Proteins near TurboID-tagged IFNAR2 in human MRC-5/hTERT fibroblasts after 60 min of IFN-α2 (1 to 123 of 247)

The type I interferon receptor chain IFNAR2 was fused to TurboID and stably expressed in hTERT-immortalised lung fibroblasts. After one hour of IFN-α2, with biotin present for the final 15 min, biotinylated neighbours were purified with streptavidin. These were compared with proteins labelled by a Lyn11-GFP-TurboID control at the plasma membrane.

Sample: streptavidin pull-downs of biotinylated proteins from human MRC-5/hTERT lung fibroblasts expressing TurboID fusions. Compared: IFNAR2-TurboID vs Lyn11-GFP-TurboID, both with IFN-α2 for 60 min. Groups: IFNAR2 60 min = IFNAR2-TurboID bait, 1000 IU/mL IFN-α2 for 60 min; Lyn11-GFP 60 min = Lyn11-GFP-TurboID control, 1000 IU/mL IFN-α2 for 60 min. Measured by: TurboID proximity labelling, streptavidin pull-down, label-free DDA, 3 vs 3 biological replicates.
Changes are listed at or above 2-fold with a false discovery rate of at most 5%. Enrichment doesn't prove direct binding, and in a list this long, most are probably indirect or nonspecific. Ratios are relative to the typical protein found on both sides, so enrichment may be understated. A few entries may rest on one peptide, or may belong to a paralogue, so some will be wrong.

Of 1061 proteins compared, 247 were enriched.

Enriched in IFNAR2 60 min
- NES Nestin [P48681]	180×, 3/3 agree
- MAP1A Microtubule-associated protein 1A [P78559]	72×, 3/3 agree
- HBS1L HBS1-like protein [Q9Y450]	66×, 2/2 agree
- GIGYF2 GRB10-interacting GYF protein 2 [Q6Y7W6]	52×, 3/3 agree
- NUP214 Nuclear pore complex protein Nup214 [P35658]	42×, 3/3 agree
- EDC3 Enhancer of mRNA-decapping protein 3 [Q96F86]	36×, 3/3 agree
- COG1 Conserved oligomeric Golgi complex subunit 1 [Q8WTW3]	34×, 3/3 agree
- DYNC1H1 Cytoplasmic dynein 1 heavy chain 1 [Q14204]	32×, 3/3 agree
- STAT2 Signal transducer and activator of transcription 2 [P52630]	32×, 3/3 agree
- FKBP15 FK506-binding protein 15 [Q5T1M5]	29×, 3/3 agree
- ABCD3 ATP-binding cassette sub-family D member 3 [P28288]	26×, 3/3 agree
- EEF1G Elongation factor 1-gamma [P26641]	24×, 3/3 agree
- KPNB1 Importin subunit beta-1 [Q14974]	22×, 3/3 agree
- LUZP1 Leucine zipper protein 1 [Q86V48]	21×, 3/3 agree
- RBM14 RNA-binding protein 14 [Q96PK6]	19×, 3/3 agree
- HNRNPU Heterogeneous nuclear ribonucleoprotein U [Q00839]	18×, 3/3 agree
- GOLGA3 Golgin subfamily A member 3 [Q08378]	18×, 3/3 agree
- PTPN23 Tyrosine-protein phosphatase non-receptor type 23 [Q9H3S7]	16×, 3/3 agree
- LBR Delta(14)-sterol reductase LBR [Q14739]	16×, 3/3 agree
- STAT1 Signal transducer and activator of transcription 1-alpha/beta [P42224]	15×, 3/3 agree
- SEC16A Protein transport protein Sec16A [O15027]	15×, 3/3 agree
- GAK Cyclin-G-associated kinase [O14976]	14×, 3/3 agree
- STT3A Dolichyl-diphosphooligosaccharide--protein glycosyltransferase subunit STT3A [P46977]	14×, 3/3 agree
- CAP1 Adenylyl cyclase-associated protein 1 [Q01518]	14×, 3/3 agree
- SRP54 Signal recognition particle subunit SRP54 [P61011]	13×, 3/3 agree
- USP7 Ubiquitin carboxyl-terminal hydrolase 7 [Q93009]	13×, 3/3 agree
- EIF4G1 Eukaryotic translation initiation factor 4 gamma 1 [Q04637]	12×, 3/3 agree
- MAP1B Microtubule-associated protein 1B [P46821]	11×, 3/3 agree
- HPS5 BLOC-2 complex member HPS5 [Q9UPZ3]	11×, 3/3 agree
- HSP90AB1 Heat shock protein HSP 90-beta [P08238]	11×, 3/3 agree
- NEK9 Serine/threonine-protein kinase Nek9 [Q8TD19]	10×, 3/3 agree
- SNRPD1 Small nuclear ribonucleoprotein Sm D1 [P62314]	9.9×, 3/3 agree
- SEC24B Protein transport protein Sec24B [O95487]	9.6×, 3/3 agree
- MON2 Protein MON2 homolog [Q7Z3U7]	9.2×, 3/3 agree
- SRPRB Signal recognition particle receptor subunit beta [Q9Y5M8]	9.1×, 3/3 agree
- SF3B3 Splicing factor 3B subunit 3 [Q15393]	9.1×, 3/3 agree
- ASCC3 Activating signal cointegrator 1 complex subunit 3 [Q8N3C0]	9×, 3/3 agree
- MAP4 Microtubule-associated protein 4 [P27816]	8.9×, 3/3 agree
- CUL4B Cullin-4B [Q13620]	8.8×, 3/3 agree
- SNX18 Sorting nexin-18 [Q96RF0]	8.6×, 3/3 agree
- PLEC Plectin [Q15149]	8.6×, 3/3 agree
- VIM Vimentin [P08670]	8.5×, 3/3 agree
- HNRNPA1 Heterogeneous nuclear ribonucleoprotein A1 [P09651]	8.1×, 3/3 agree
- PIK3C2A Phosphatidylinositol 4-phosphate 3-kinase C2 domain-containing subunit alpha [O00443]	8×, 3/3 agree
- HDLBP Vigilin [Q00341]	7.9×, 3/3 agree
- MCCC1 Methylcrotonoyl-CoA carboxylase subunit alpha, mitochondrial [Q96RQ3]	7.8×, 3/3 agree
- KIF5B Kinesin-1 heavy chain [P33176]	7.6×, 3/3 agree
- RPL23A Large ribosomal subunit protein uL23 [P62750]	7.4×, 3/3 agree
- IGF2BP3 Insulin-like growth factor 2 mRNA-binding protein 3 [O00425]	7.3×, 3/3 agree
- DERL1 Derlin-1 [Q9BUN8]	7.1×, 3/3 agree
- UBAP2L Ubiquitin-associated protein 2-like [Q14157]	7.1×, 3/3 agree
- CAST Calpastatin [P20810]	7×, 3/3 agree
- AKAP13 A-kinase anchor protein 13 [Q12802]	6.9×, 3/3 agree
- MAGED1 Melanoma-associated antigen D1 [Q9Y5V3]	6.9×, 3/3 agree
- FLNA Filamin-A [P21333]	6.7×, 3/3 agree
- MRE11 Double-strand break repair protein MRE11 [P49959]	6.7×, 3/3 agree
- TRIM25 E3 ubiquitin/ISG15 ligase TRIM25 [Q14258]	6.5×, 3/3 agree
- XAB2 Pre-mRNA-splicing factor SYF1 [Q9HCS7]	6.3×, 3/3 agree
- ALDH18A1 Delta-1-pyrroline-5-carboxylate synthase [P54886]	6.2×, 3/3 agree
- TSTD2 Thiosulfate sulfurtransferase/rhodanese-like domain-containing protein 2 [Q5T7W7]	5.9×, 3/3 agree
- UPF1 Regulator of nonsense transcripts 1 [Q92900]	5.8×, 3/3 agree

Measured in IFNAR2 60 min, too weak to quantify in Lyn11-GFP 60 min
- IFNAR2 Interferon alpha/beta receptor 2 [P48551]	3/3 replicates
- EEF1D Elongation factor 1-delta [P29692]	3/3 replicates
- ARFGEF1 Brefeldin A-inhibited guanine nucleotide-exchange protein 1 [Q9Y6D6]	3/3 replicates
- TDP2 Tyrosyl-DNA phosphodiesterase 2 [O95551]	3/3 replicates
- KTN1 Kinectin [Q86UP2]	3/3 replicates
- NUP153 Nuclear pore complex protein Nup153 [P49790]	3/3 replicates
- SUGP2 SURP and G-patch domain-containing protein 2 [Q8IX01]	3/3 replicates
- RRBP1 Ribosome-binding protein 1 [Q9P2E9]	3/3 replicates
- SPECC1L Cytospin-A [Q69YQ0]	3/3 replicates
- SYMPK Symplekin [Q92797]	3/3 replicates
- SRRM2 Serine/arginine repetitive matrix protein 2 [Q9UQ35]	3/3 replicates
- TFG Protein TFG [Q92734]	3/3 replicates
- MVP Major vault protein [Q14764]	3/3 replicates
- NOSIP Nitric oxide synthase-interacting protein [Q9Y314]	3/3 replicates
- SNRPD2 Small nuclear ribonucleoprotein Sm D2 [P62316]	3/3 replicates
- TMPO Lamina-associated polypeptide 2, isoforms beta/gamma [P42167]	3/3 replicates
- HCFC1 Host cell factor 1 [P51610]	3/3 replicates
- CKAP5 Cytoskeleton-associated protein 5 [Q14008]	3/3 replicates
- CMTR1 Cap-specific mRNA (nucleoside-2'-O-)-methyltransferase 1 [Q8N1G2]	3/3 replicates
- CHD4 Chromodomain-helicase-DNA-binding protein 4 [Q14839]	3/3 replicates
- SMARCD3 SWI/SNF-related matrix-associated actin-dependent regulator of chromatin subfamily D member 3 [Q6STE5]	3/3 replicates
- THRAP3 Thyroid hormone receptor-associated protein 3 [Q9Y2W1]	3/3 replicates
- SSH1 Protein phosphatase Slingshot homolog 1 [Q8WYL5]	3/3 replicates
- SF3B2 Splicing factor 3B subunit 2 [Q13435]	3/3 replicates
- ATXN2L Ataxin-2-like protein [Q8WWM7]	3/3 replicates
- MTDH Protein LYRIC [Q86UE4]	3/3 replicates
- NEK1 Serine/threonine-protein kinase Nek1 [Q96PY6]	3/3 replicates
- WNK1 Serine/threonine-protein kinase WNK1 [Q9H4A3]	3/3 replicates
- SON Protein SON [P18583]	3/3 replicates
- PRRC2C Protein PRRC2C [Q9Y520]	3/3 replicates
- SF3B1 Splicing factor 3B subunit 1 [O75533]	3/3 replicates
- MAP7D3 MAP7 domain-containing protein 3 [Q8IWC1]	3/3 replicates
- SLAIN2 SLAIN motif-containing protein 2 [Q9P270]	3/3 replicates
- GTF2I General transcription factor II-I [P78347]	3/3 replicates
- CRYBG1 Beta/gamma crystallin domain-containing protein 1 [Q9Y4K1]	3/3 replicates
- ERLIN2 Erlin-2 [O94905]	3/3 replicates
- HNRNPA3 Heterogeneous nuclear ribonucleoprotein A3 [P51991]	3/3 replicates
- SAFB Scaffold attachment factor B1 [Q15424]	3/3 replicates
- DYNC1LI2 Cytoplasmic dynein 1 light intermediate chain 2 [O43237]	3/3 replicates
- PRPF3 U4/U6 small nuclear ribonucleoprotein Prp3 [O43395]	3/3 replicates
- GPATCH1 G patch domain-containing protein 1 [Q9BRR8]	3/3 replicates
- ZFP91 E3 ubiquitin-protein ligase ZFP91 [Q96JP5]	3/3 replicates
- SART1 U4/U6.U5 tri-snRNP-associated protein 1 [O43290]	3/3 replicates
- TTF2 Transcription termination factor 2 [Q9UNY4]	3/3 replicates
- CCAR2 Cell cycle and apoptosis regulator protein 2 [Q8N163]	3/3 replicates
- ZNF281 Zinc finger protein 281 [Q9Y2X9]	3/3 replicates
- ABRAXAS2 BRISC complex subunit Abraxas 2 [Q15018]	3/3 replicates
- PCNP PEST proteolytic signal-containing nuclear protein [Q8WW12]	3/3 replicates
- TCF12 Transcription factor 12 [Q99081]	3/3 replicates
- PPP1R12C Protein phosphatase 1 regulatory subunit 12C [Q9BZL4]	3/3 replicates
- PRKDC DNA-dependent protein kinase catalytic subunit [P78527]	3/3 replicates
- LARP1 La-related protein 1 [Q6PKG0]	3/3 replicates
- ADNP Activity-dependent neuroprotector homeobox protein [Q9H2P0]	3/3 replicates
- EPRS1 Bifunctional glutamate/proline--tRNA ligase [P07814]	3/3 replicates
- NEXN Nexilin [Q0ZGT2]	3/3 replicates
- RPAP3 RNA polymerase II-associated protein 3 [Q9H6T3]	3/3 replicates
- PSME3 Proteasome activator complex subunit 3 [P61289]	3/3 replicates
- ANKRD17 Ankyrin repeat domain-containing protein 17 [O75179]	3/3 replicates
- ASCC1 Activating signal cointegrator 1 complex subunit 1 [Q8N9N2]	3/3 replicates
- SNX6 Sorting nexin-6 [Q9UNH7]	3/3 replicates
- TP53BP1 TP53-binding protein 1 [Q12888]	3/3 replicates
- SYNM Synemin [O15061]	3/3 replicates

The intermediate filament nestin and microtubule-associated protein 1A are the strongest hits; STAT2 and STAT1 are also enriched. mRNA decay and translation-repression factors (EDC3, GIGYF2, TNRC6B), the translation initiation factors EIF4G1 and EIF4G2, and the nuclear pore proteins NUP214 and NUP153 are also enriched.